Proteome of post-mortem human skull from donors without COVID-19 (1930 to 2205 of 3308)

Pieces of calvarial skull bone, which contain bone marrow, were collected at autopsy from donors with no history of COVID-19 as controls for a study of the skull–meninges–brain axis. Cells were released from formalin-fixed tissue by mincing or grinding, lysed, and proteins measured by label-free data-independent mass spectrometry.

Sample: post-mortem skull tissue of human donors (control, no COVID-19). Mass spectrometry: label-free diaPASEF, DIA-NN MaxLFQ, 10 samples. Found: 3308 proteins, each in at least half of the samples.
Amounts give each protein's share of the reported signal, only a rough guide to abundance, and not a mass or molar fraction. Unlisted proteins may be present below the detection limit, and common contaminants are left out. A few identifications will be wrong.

| gene | accession | description | amount (ppm) |
| --- | --- | --- | --- |
| XPO7 | Q9UIA9 | Exportin-7 | 45 |
| PPM1F | P49593 | Protein phosphatase 1F | 45 |
| DDX46 | Q7L014 | Probable ATP-dependent RNA helicase DDX46 | 45 |
| PNN | Q9H307 | Pinin | 45 |
| VBP1 | P61758 | Prefoldin subunit 3 | 45 |
| PTK2B | Q14289 | Protein-tyrosine kinase 2-beta | 45 |
| PCNA | P12004 | Proliferating cell nuclear antigen | 45 |
| YWHAQ | P27348 | 14-3-3 protein theta | 45 |
| RAB4B | P61018 | Ras-related protein Rab-4B | 45 |
| PBRM1 | Q86U86 | Protein polybromo-1 | 45 |
| NUDT19 | A8MXV4 | Acyl-coenzyme A diphosphatase NUDT19 | 45 |
| CC2D1A | Q6P1N0 | Coiled-coil and C2 domain-containing protein 1A | 45 |
| SLC25A12 | O75746 | Electrogenic aspartate/glutamate antiporter SLC25A12, mitochondrial | 44 |
| COPS3 | Q9UNS2 | COP9 signalosome complex subunit 3 | 44 |
| ACADSB | P45954 | Short/branched chain specific acyl-CoA dehydrogenase, mitochondrial | 44 |
| EXOC2 | Q96KP1 | Exocyst complex component 2 | 44 |
| CUL4B | Q13620 | Cullin-4B | 44 |
| NDUFA8 | P51970 | NADH dehydrogenase [ubiquinone] 1 alpha subcomplex subunit 8 | 44 |
| TMEM205 | Q6UW68 | Transmembrane protein 205 | 44 |
| NOP2 | P46087 | 28S rRNA (cytosine(4447)-C(5))-methyltransferase | 44 |
| TOR1A | O14656 | Torsin-1A | 44 |
| PCBP2 | Q15366 | Poly(rC)-binding protein 2 | 44 |
| EML2 | O95834 | Echinoderm microtubule-associated protein-like 2 | 44 |
| DNAJC7 | Q99615 | DnaJ homolog subfamily C member 7 | 44 |
| ENO2 | P09104 | Gamma-enolase | 44 |
| LUC7L3 | O95232 | Luc7-like protein 3 | 44 |
| REXO2 | Q9Y3B8 | Oligoribonuclease, mitochondrial | 44 |
| THYN1 | Q9P016 | Thymocyte nuclear protein 1 | 44 |
| ACTR8 | Q9H981 | Actin-related protein 8 | 44 |
| DPY30 | Q9C005 | Protein dpy-30 homolog | 44 |
| CLIC2 | O15247 | Chloride intracellular channel protein 2 | 44 |
| CMBL | Q96DG6 | Carboxymethylenebutenolidase homolog | 44 |
| TMLHE | Q9NVH6 | Trimethyllysine dioxygenase, mitochondrial | 44 |
| AP3B1 | O00203 | AP-3 complex subunit beta-1 | 44 |
| BST2 | Q10589 | Bone marrow stromal antigen 2 | 44 |
| PANK4 | Q9NVE7 | 4'-phosphopantetheine phosphatase | 44 |
| CR1 | P17927 | Complement receptor type 1 | 44 |
| CTNND1 | O60716 | Catenin delta-1 | 44 |
| CBFB | Q13951 | Core-binding factor subunit beta | 44 |
| CCAR1 | Q8IX12 | Cell division cycle and apoptosis regulator protein 1 | 44 |
| GBF1 | Q92538 | Golgi-specific brefeldin A-resistance guanine nucleotide exchange factor 1 | 44 |
| STAT6 | P42226 | Signal transducer and activator of transcription 6 | 44 |
| TCIRG1 | Q13488 | V-type proton ATPase 116 kDa subunit a 3 | 44 |
| SEC62 | Q99442 | Translocation protein SEC62 | 44 |
| CAST | P20810 | Calpastatin | 44 |
| CPSF6 | Q16630 | Cleavage and polyadenylation specificity factor subunit 6 | 43 |
| RPL12 | P30050 | Large ribosomal subunit protein uL11 | 43 |
| CTNNA1 | P35221 | Catenin alpha-1 | 43 |
| AP3M1 | Q9Y2T2 | AP-3 complex subunit mu-1 | 43 |
| MRPL39 | Q9NYK5 | Large ribosomal subunit protein mL39 | 43 |
| C4BPB | P20851 | C4b-binding protein beta chain | 43 |
| MFN2 | O95140 | Mitofusin-2 | 43 |
| INF2 | Q27J81 | Inverted formin-2 | 43 |
| POLR2E | P19388 | DNA-directed RNA polymerases I, II, and III subunit RPABC1 | 43 |
| MAPK14 | Q16539 | Mitogen-activated protein kinase 14 | 43 |
| SF3B2 | Q13435 | Splicing factor 3B subunit 2 | 43 |
| RDH14 | Q9HBH5 | Retinol dehydrogenase 14 | 43 |
| SORT1 | Q99523 | Sortilin | 43 |
| GBP1 | P32455 | Guanylate-binding protein 1 | 43 |
| WARS1 | P23381 | Tryptophan--tRNA ligase, cytoplasmic | 43 |
| SLIRP | Q9GZT3 | SRA stem-loop-interacting RNA-binding protein, mitochondrial | 43 |
| NPTX2 | P47972 | Neuronal pentraxin-2 | 43 |
| DOCK11 | Q5JSL3 | Dedicator of cytokinesis protein 11 | 43 |
| PACSIN2 | Q9UNF0 | Protein kinase C and casein kinase substrate in neurons protein 2 | 43 |
| CIRBP | Q14011 | Cold-inducible RNA-binding protein | 43 |
| FBXO7 | Q9Y3I1 | F-box only protein 7 | 43 |
| ATAD3A | Q9NVI7 | ATPase family AAA domain-containing protein 3A | 42 |
| HLA-E | P13747 | HLA class I histocompatibility antigen, alpha chain E | 42 |
| PLEKHO2 | Q8TD55 | Pleckstrin homology domain-containing family O member 2 | 42 |
| SUCLA2 | Q9P2R7 | Succinate--CoA ligase [ADP-forming] subunit beta, mitochondrial | 42 |
| SLC29A1 | Q99808 | Equilibrative nucleoside transporter 1 | 42 |
| SPCS2 | Q15005 | Signal peptidase complex subunit 2 | 42 |
| SNX17 | Q15036 | Sorting nexin-17 | 42 |
| DLD | P09622 | Dihydrolipoyl dehydrogenase, mitochondrial | 42 |
| VIT | Q6UXI7 | Vitrin | 42 |
| TKFC | Q3LXA3 | Triokinase/FMN cyclase | 42 |
| ABCF1 | Q8NE71 | ATP-binding cassette sub-family F member 1 | 42 |
| PRKCA | P17252 | Protein kinase C alpha type | 42 |
| MASP2 | O00187 | Mannan-binding lectin serine protease 2 | 42 |
| CDH5 | P33151 | Cadherin-5 | 42 |
| UPF1 | Q92900 | Regulator of nonsense transcripts 1 | 42 |
| TAOK1 | Q7L7X3 | Serine/threonine-protein kinase TAO1 | 42 |
| MYL1 | P05976 | Myosin light chain 1/3, skeletal muscle isoform | 42 |
| PARP12 | Q9H0J9 | Protein mono-ADP-ribosyltransferase PARP12 | 42 |
| GTF2I | P78347 | General transcription factor II-I | 42 |
| SMC2 | O95347 | Structural maintenance of chromosomes protein 2 | 42 |
| NAP1L1 | P55209 | Nucleosome assembly protein 1-like 1 | 42 |
| EEA1 | Q15075 | Early endosome antigen 1 | 42 |
| NUP58 | Q9BVL2 | Nucleoporin p58/p45 | 41 |
| BOP1 | Q14137 | Ribosome biogenesis protein BOP1 | 41 |
| RFTN1 | Q14699 | Raftlin | 41 |
| MKRN2 | Q9H000 | E3 ubiquitin-protein ligase makorin-2 | 41 |
| SEC23A | Q15436 | Protein transport protein Sec23A | 41 |
| PDIA5 | Q14554 | Protein disulfide-isomerase A5 | 41 |
| SH3GLB2 | Q9NR46 | Endophilin-B2 | 41 |
| UBTF | P17480 | Nucleolar transcription factor 1 | 41 |
| POR | P16435 | NADPH--cytochrome P450 reductase | 41 |
| LZIC | Q8WZA0 | Protein LZIC | 41 |
| PES1 | O00541 | Pescadillo homolog | 41 |
| MAEA | Q7L5Y9 | E3 ubiquitin-protein transferase MAEA | 41 |
| KIF13B | Q9NQT8 | Kinesin-like protein KIF13B | 41 |
| CD248 | Q9HCU0 | Endosialin | 41 |
| NOP58 | Q9Y2X3 | Nucleolar protein 58 | 41 |
| PPAT | Q06203 | Amidophosphoribosyltransferase | 41 |
| DARS2 | Q6PI48 | Aspartate--tRNA ligase, mitochondrial | 41 |
| PTPN23 | Q9H3S7 | Tyrosine-protein phosphatase non-receptor type 23 | 41 |
| STX4 | Q12846 | Syntaxin-4 | 41 |
| SIAE | Q9HAT2 | Sialate O-acetylesterase | 41 |
| BORCS6 | Q96GS4 | BLOC-1-related complex subunit 6 | 41 |
| TUBA1A | Q71U36 | Tubulin alpha-1A chain | 41 |
| POLR2A | P24928 | DNA-directed RNA polymerase II subunit RPB1 | 41 |
| FXR1 | P51114 | RNA-binding protein FXR1 | 41 |
| MACF1 | Q9UPN3 | Microtubule-actin cross-linking factor 1, isoforms 1/2/3/4/5 | 41 |
| KCTD21 | Q4G0X4 | BTB/POZ domain-containing protein KCTD21 | 41 |
| NFYC | Q13952 | Nuclear transcription factor Y subunit gamma | 41 |
| CD84 | Q9UIB8 | SLAM family member 5 | 41 |
| IQSEC1 | Q6DN90 | IQ motif and SEC7 domain-containing protein 1 | 41 |
| CHL1 | O00533 | Neural cell adhesion molecule L1-like protein | 41 |
| SPTLC1 | O15269 | Serine palmitoyltransferase 1 | 41 |
| CSPG4 | Q6UVK1 | Chondroitin sulfate proteoglycan 4 | 41 |
| CASP6 | P55212 | Caspase-6 | 41 |
| PICALM | Q13492 | Phosphatidylinositol-binding clathrin assembly protein | 41 |
| MGST1 | P10620 | Microsomal glutathione S-transferase 1 | 41 |
| CDK6 | Q00534 | Cyclin-dependent kinase 6 | 41 |
| ME1 | P48163 | NADP-dependent malic enzyme | 40 |
| UFD1 | Q92890 | Ubiquitin recognition factor in ER-associated degradation protein 1 | 40 |
| PABPN1 | Q86U42 | Polyadenylate-binding protein 2 | 40 |
| BTF3L4 | Q96K17 | Transcription factor BTF3 homolog 4 | 40 |
| NARS1 | O43776 | Asparagine--tRNA ligase, cytoplasmic | 40 |
| HSPA4 | P34932 | Heat shock 70 kDa protein 4 | 40 |
| FDXR | P22570 | NADPH:adrenodoxin oxidoreductase, mitochondrial | 40 |
| BCAP31 | P51572 | B-cell receptor-associated protein 31 | 40 |
| SEC23B | Q15437 | Protein transport protein Sec23B | 40 |
| BRK1 | Q8WUW1 | Protein BRICK1 | 40 |
| SAFB | Q15424 | Scaffold attachment factor B1 | 40 |
| ADA2 | Q9NZK5 | Adenosine deaminase 2 | 40 |
| PPP1R12C | Q9BZL4 | Protein phosphatase 1 regulatory subunit 12C | 40 |
| CHID1 | Q9BWS9 | Chitinase domain-containing protein 1 | 40 |
| MAN2A1 | Q16706 | Alpha-mannosidase 2 | 40 |
| BAZ1B | Q9UIG0 | Tyrosine-protein kinase BAZ1B | 40 |
| FHIP2A | Q5W0V3 | FHF complex subunit HOOK interacting protein 2A | 40 |
| PLCG2 | P16885 | 1-phosphatidylinositol 4,5-bisphosphate phosphodiesterase gamma-2 | 40 |
| PLCD1 | P51178 | 1-phosphatidylinositol 4,5-bisphosphate phosphodiesterase delta-1 | 40 |
| NOL9 | Q5SY16 | Polynucleotide 5'-hydroxyl-kinase NOL9 | 40 |
| BLOC1S1 | P78537 | Biogenesis of lysosome-related organelles complex 1 subunit 1 | 40 |
| MAT2A | P31153 | S-adenosylmethionine synthase isoform type-2 | 40 |
| DPM1 | O60762 | Dolichol-phosphate mannosyltransferase subunit 1 | 40 |
| SLPI | P03973 | Antileukoproteinase | 40 |
| DDX27 | Q96GQ7 | Probable ATP-dependent RNA helicase DDX27 | 40 |
| ACYP1 | P07311 | Acylphosphatase-1 | 40 |
| PMM2 | O15305 | Phosphomannomutase 2 | 40 |
| GMIP | Q9P107 | GEM-interacting protein | 40 |
| SYNE3 | Q6ZMZ3 | Nesprin-3 | 40 |
| NPTN | Q9Y639 | Neuroplastin | 40 |
| PIP4K2B | P78356 | Phosphatidylinositol 5-phosphate 4-kinase type-2 beta | 40 |
| RPS27/RPS27L | P42677 | Small ribosomal subunit protein eS27 | 40 |
| NMT1 | P30419 | Glycylpeptide N-tetradecanoyltransferase 1 | 40 |
| F11 | P03951 | Coagulation factor XI | 40 |
| AP3D1 | O14617 | AP-3 complex subunit delta-1 | 40 |
| SELENOP | P49908 | Selenoprotein P | 39 |
| MARS1 | P56192 | Methionine--tRNA ligase, cytoplasmic | 39 |
| PLXNB2 | O15031 | Plexin-B2 | 39 |
| HNRNPUL1 | Q9BUJ2 | Heterogeneous nuclear ribonucleoprotein U-like protein 1 | 39 |
| ANO5 | Q75V66 | Anoctamin-5 | 39 |
| YOD1 | Q5VVQ6 | Ubiquitin thioesterase OTU1 | 39 |
| TRIM33 | Q9UPN9 | E3 ubiquitin-protein ligase TRIM33 | 39 |
| RRS1 | Q15050 | Ribosome biogenesis regulatory protein homolog | 39 |
| PSAT1 | Q9Y617 | Phosphoserine aminotransferase | 39 |
| SERPINB8 | P50452 | Serpin B8 | 39 |
| TBC1D9B | Q66K14 | TBC1 domain family member 9B | 39 |
| APIP | Q96GX9 | Methylthioribulose-1-phosphate dehydratase | 39 |
| ITGB3 | P05106 | Integrin beta-3 | 39 |
| TMEM30A | Q9NV96 | Cell cycle control protein 50A | 39 |
| PDXP | Q96GD0 | Chronophin | 39 |
| MGLL | Q99685 | Monoglyceride lipase | 39 |
| INPP5D | Q92835 | Phosphatidylinositol 3,4,5-trisphosphate 5-phosphatase 1 | 39 |
| ELP3 | Q9H9T3 | Elongator complex protein 3 | 39 |
| ENPP6 | Q6UWR7 | Glycerophosphocholine cholinephosphodiesterase ENPP6 | 39 |
| TMOD1 | P28289 | Tropomodulin-1 | 39 |
| VPS45 | Q9NRW7 | Vacuolar protein sorting-associated protein 45 | 39 |
| MRPL37 | Q9BZE1 | Large ribosomal subunit protein mL37 | 39 |
| ABAT | P80404 | 4-aminobutyrate aminotransferase, mitochondrial | 39 |
| COL11A2 | P13942 | Collagen alpha-2(XI) chain | 39 |
| HAPLN1 | P10915 | Hyaluronan and proteoglycan link protein 1 | 39 |
| SEC23IP | Q9Y6Y8 | SEC23-interacting protein | 39 |
| COPS5 | Q92905 | COP9 signalosome complex subunit 5 | 39 |
| DBT | P11182 | Lipoamide acyltransferase component of branched-chain alpha-keto acid dehydrogenase complex, mitochondrial | 39 |
| MAP1LC3B2/MAP1LC3B | A6NCE7 | Microtubule-associated protein 1 light chain 3 beta 2 | 39 |
| MRPS6 | P82932 | Small ribosomal subunit protein bS6m | 39 |
| CBL | P22681 | E3 ubiquitin-protein ligase CBL | 39 |
| HGFAC | Q04756 | Hepatocyte growth factor activator serine protease | 39 |
| GNAO1 | P09471 | Guanine nucleotide-binding protein G(o) subunit alpha | 39 |
| SNX9 | Q9Y5X1 | Sorting nexin-9 | 39 |
| GSTA1/GSTA2 | P08263 | Glutathione S-transferase A1 | 39 |
| COQ5 | Q5HYK3 | 2-methoxy-6-polyprenyl-1,4-benzoquinol methylase, mitochondrial | 39 |
| L3HYPDH | Q96EM0 | Trans-3-hydroxy-L-proline dehydratase | 39 |
| RPL38 | P63173 | Large ribosomal subunit protein eL38 | 39 |
| MTR | Q99707 | Methionine synthase | 39 |
| ADGRE5 | P48960 | Adhesion G protein-coupled receptor E5 | 39 |
| SUPT16H | Q9Y5B9 | FACT complex subunit SPT16 | 39 |
| CMAS | Q8NFW8 | N-acylneuraminate cytidylyltransferase | 39 |
| HS1BP3 | Q53T59 | HCLS1-binding protein 3 | 38 |
| ECPAS | Q5VYK3 | Proteasome adapter and scaffold protein ECM29 | 38 |
| PLXDC2 | Q6UX71 | Plexin domain-containing protein 2 | 38 |
| ARPC5L | Q9BPX5 | Actin-related protein 2/3 complex subunit 5-like protein | 38 |
| ROCK2 | O75116 | Rho-associated protein kinase 2 | 38 |
| UNC119 | Q13432 | Protein unc-119 homolog A | 38 |
| LIG3 | P49916 | DNA ligase 3 | 38 |
| NTMT1 | Q9BV86 | N-terminal Xaa-Pro-Lys N-methyltransferase 1 | 38 |
| FAF1 | Q9UNN5 | FAS-associated factor 1 | 38 |
| LRRC59 | Q96AG4 | Leucine-rich repeat-containing protein 59 | 38 |
| UNC45A | Q9H3U1 | Protein unc-45 homolog A | 38 |
| BDH1 | Q02338 | D-beta-hydroxybutyrate dehydrogenase, mitochondrial | 38 |
| RPL24 | P83731 | Large ribosomal subunit protein eL24 | 38 |
| DDX50 | Q9BQ39 | ATP-dependent RNA helicase DDX50 | 38 |
| HTRA2 | O43464 | Serine protease HTRA2, mitochondrial | 38 |
| LGALS7 | P47929 | Galectin-7 | 38 |
| CTPS1 | P17812 | CTP synthase 1 | 38 |
| TANGO2 | Q6ICL3 | Transport and Golgi organization protein 2 homolog | 38 |
| HPSE | Q9Y251 | Heparanase | 38 |
| OGA | O60502 | Protein O-GlcNAcase | 38 |
| VPS33A | Q96AX1 | Vacuolar protein sorting-associated protein 33A | 38 |
| CAB39 | Q9Y376 | Calcium-binding protein 39 | 38 |
| TRAPPC4 | Q9Y296 | Trafficking protein particle complex subunit 4 | 38 |
| EXOSC4 | Q9NPD3 | Exosome complex component RRP41 | 38 |
| UBA6 | A0AVT1 | Ubiquitin-like modifier-activating enzyme 6 | 38 |
| EIF3K | Q9UBQ5 | Eukaryotic translation initiation factor 3 subunit K | 38 |
| NUP205 | Q92621 | Nuclear pore complex protein Nup205 | 38 |
| CLIC4 | Q9Y696 | Chloride intracellular channel protein 4 | 38 |
| MYBBP1A | Q9BQG0 | Myb-binding protein 1A | 38 |
| CHD4 | Q14839 | Chromodomain-helicase-DNA-binding protein 4 | 38 |
| TUBB1 | Q9H4B7 | Tubulin beta-1 chain | 38 |
| PARP9 | Q8IXQ6 | Protein mono-ADP-ribosyltransferase PARP9 | 38 |
| VPS25 | Q9BRG1 | Vacuolar protein-sorting-associated protein 25 | 38 |
| EIF4G2 | P78344 | Eukaryotic translation initiation factor 4 gamma 2 | 38 |
| ZC3HAV1 | Q7Z2W4 | Zinc finger CCCH-type antiviral protein 1 | 37 |
| ARSA | P15289 | Arylsulfatase A | 37 |
| GALNT2 | Q10471 | Polypeptide N-acetylgalactosaminyltransferase 2 | 37 |
| RNASE1 | P07998 | Ribonuclease pancreatic | 37 |
| IL18 | Q14116 | Interleukin-18 | 37 |
| STK10 | O94804 | Serine/threonine-protein kinase 10 | 37 |
| TBC1D24 | Q9ULP9 | TBC1 domain family member 24 | 37 |
| ANP32A | P39687 | Acidic leucine-rich nuclear phosphoprotein 32 family member A | 37 |
| GPT | P24298 | Alanine aminotransferase 1 | 37 |
| SUN1 | O94901 | SUN domain-containing protein 1 | 37 |
| MX1 | P20591 | Interferon-induced GTP-binding protein Mx1 | 37 |
| CD44 | P16070 | CD44 antigen | 37 |
| PDGFRB | P09619 | Platelet-derived growth factor receptor beta | 37 |
| OAS3 | Q9Y6K5 | 2'-5'-oligoadenylate synthase 3 | 37 |
| LEMD2 | Q8NC56 | LEM domain-containing protein 2 | 37 |
| PSMD10 | O75832 | 26S proteasome non-ATPase regulatory subunit 10 | 37 |
| FBLN2 | P98095 | Fibulin-2 | 37 |
| HAPLN3 | Q96S86 | Hyaluronan and proteoglycan link protein 3 | 37 |
| GLIPR2 | Q9H4G4 | Golgi-associated plant pathogenesis-related protein 1 | 37 |
| PHYKPL | Q8IUZ5 | 5-phosphohydroxy-L-lysine phospho-lyase | 37 |
| SIDT2 | Q8NBJ9 | SID1 transmembrane family member 2 | 37 |
| MCEMP1 | Q8IX19 | Mast cell-expressed membrane protein 1 | 37 |
| CD109 | Q6YHK3 | CD109 antigen | 37 |
| HACD3 | Q9P035 | Very-long-chain (3R)-3-hydroxyacyl-CoA dehydratase 3 | 37 |
| PI4KA | P42356 | Phosphatidylinositol 4-kinase alpha | 37 |
| DIS3 | Q9Y2L1 | Exosome complex exonuclease RRP44 | 37 |
| AP1S1 | P61966 | AP-1 complex subunit sigma-1A | 37 |
| COPG2 | Q9UBF2 | Coatomer subunit gamma-2 | 37 |
| WNK1 | Q9H4A3 | Serine/threonine-protein kinase WNK1 | 37 |
| PDHB | P11177 | Pyruvate dehydrogenase E1 component subunit beta, mitochondrial | 37 |
| EIF3H | O15372 | Eukaryotic translation initiation factor 3 subunit H | 37 |
| ABCB10 | Q9NRK6 | ATP-binding cassette sub-family B member 10, mitochondrial | 36 |
| AIDA | Q96BJ3 | Axin interactor, dorsalization-associated protein | 36 |
| RILPL1 | Q5EBL4 | RILP-like protein 1 | 36 |
| MEST | Q5EB52 | Mesoderm-specific transcript homolog protein | 36 |
| WDR81 | Q562E7 | WD repeat-containing protein 81 | 36 |
| VAV1 | P15498 | Proto-oncogene vav | 36 |
| CNPY2 | Q9Y2B0 | Protein canopy homolog 2 | 36 |
| TAF5 | Q15542 | Transcription initiation factor TFIID subunit 5 | 36 |
| PHKA2 | P46019 | Phosphorylase b kinase regulatory subunit alpha, liver isoform | 36 |
| GCDH | Q92947 | Glutaryl-CoA dehydrogenase, mitochondrial | 36 |